Chlorocebus sabaeus EXOC8, Exocyst complex component 8 [A0A0D9SDD5]

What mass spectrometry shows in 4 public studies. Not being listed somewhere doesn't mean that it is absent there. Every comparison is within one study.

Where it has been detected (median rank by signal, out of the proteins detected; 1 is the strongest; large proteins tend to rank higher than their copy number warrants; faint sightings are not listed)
Vero E6 cells (Chlorocebus sabaeus with Severe acute respiratory syndrome coronavirus 2) | no. 2600 of 4400 (3 studies, 2200 to 3400)
Vero E6 cells | no. 3000 of 5100 (2 studies, 2200 to 3800)
COS-7 cells | no. 4500 of 7900 (1 study)